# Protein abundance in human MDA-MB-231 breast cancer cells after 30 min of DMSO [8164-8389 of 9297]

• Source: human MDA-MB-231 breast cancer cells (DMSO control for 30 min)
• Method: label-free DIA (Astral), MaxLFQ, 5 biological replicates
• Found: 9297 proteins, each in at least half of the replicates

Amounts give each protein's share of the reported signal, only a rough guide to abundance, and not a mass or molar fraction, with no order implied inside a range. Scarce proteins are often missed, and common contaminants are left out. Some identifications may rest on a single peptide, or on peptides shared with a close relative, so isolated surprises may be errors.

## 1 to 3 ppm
• ABCA2
• ABITRAM
• ABTB2
• ADA
• ADAT1
• ADCK5
• ADCY3
• ADGRL2
• AKR1B10
• ALDH1L2
• ALG14
• ALOX5
• ALS2CL
• AMIGO2
• ANGPTL3
• ANKRD46
• ANXA9
• ARMC5
• ARSK
• B3GALNT1
• B3GALNT2
• BAZ2B
• BRWD1
• C8orf76
• CABLES2
• CADPS2
• CAMSAP3
• CAPN15
• CBFA2T2
• CCDC14
• CCNYL1
• CDIN1
• CDT1
• CEBPZOS
• CENATAC
• CEP89
• CEP95
• CES2
• CFB
• CHD7
• CLK2
• COL11A1
• CROT
• CRTC3
• CYSRT1
• DCP1B
• DDIT4
• DENND5B
• DGKH
• DIPK1A
• DNMT3A
• DPY19L3
• DUS4L
• E2F8
• EEF2KMT
• EFNB1
• EPS8L1
• ESCO1
• EXO1
• FAM20C
• FAM53C
• FBXO46
• FBXW2
• FCSK
• FEM1A
• FICD
• FIGN
• FLRT2
• GEN1
• GGACT
• GKAP1
• GLYCTK
• GNG7
• GPATCH2L
• GPSM3
• GRK5
• HIVEP1
• HSP90AA5P
• ICAM2
• IFT70B
• IGFALS
• IRF5
• IRF6
• ITPRIPL2
• KAT14
• KAZN
• KCTD17
• KDM5B
• KLF5
• KLHL36
• KLHL42
• LIMD2
• LRP11
• LYST
• MANEAL
• MAP7
• MAPDA
• MARK4
• MARVELD1
• MDFIC
• MDK
• METTL6
• MFSD14B
• MLLT3
• MON1A
• MPHOSPH9
• MPND
• MSLN
• MTBP
• MYBL2
• MYC
• MYO5C
• NDRG2
• NEBL
• NEDD9
• NEIL2
• NFATC3
• NFKBIL1
• NHSL1
• NMRK1
• NUDT18
• OSER1
• P3H3
• PCBP4
• PCGF3
• PDE2A
• PHETA2
• PHF21A
• PIGH
• PIGQ
• PIGW
• PIGX
• PITPNM3
• PJA1
• PLPP6
• PPP1R16A
• PPP2R3B
• PRICKLE2
• PRKX
• PRMT2
• PTPN3
• PWWP2B
• PWWP3A
• PXMP4
• RAB3A
• RAB40C
• RECQL4
• RFXAP
• RHBDD3
• RMND5B
• RPUSD1
• SAMD8
• SAP30L
• SAYSD1
• SCLT1
• SELENOS
• SENP7
• SEPSECS
• SEPTIN3
• SETD1B
• SFMBT1
• SHANK2
• SIAH1
• SLC16A7
• SLC23A2
• SLC25A35
• SLC26A6
• SLC35C1
• SLC36A1
• SLC66A2
• SLX4IP
• SP110
• SPARC
• SREBF2
• SUSD5
• SYNE1
• TADA2A
• TAF13
• TAF1B
• TBC1D14
• TCEAL8
• TGFBR3
• TIGD5
• TMCC1
• TMEM138
• TNFAIP8L1
• TOPORS
• TRAK1
• TRAK2
• TRAPPC6A
• TRDMT1
• TRIM8
• TROAP
• TSPAN31
• TXNDC11
• UBALD2
• USP53
• VCF1
• YIPF1
• ZBED5
• ZC3H12A
• ZDHHC7
• ZFP37
• ZMAT5
• ZNF250
• ZNF286A
• ZNF608
• ZNF652
• ZNF696
• ZNF8
• ZNF827
• ZNF888
• ZNG1F
• ZRSR2
• ZSCAN21
• ZSCAN29

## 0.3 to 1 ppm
• ABCC10
• DEF8
• DMTN
• EIF4E3
• HECA
• IFT80
• KLHL20
• MYBL1
• TENT4A
• UQCC5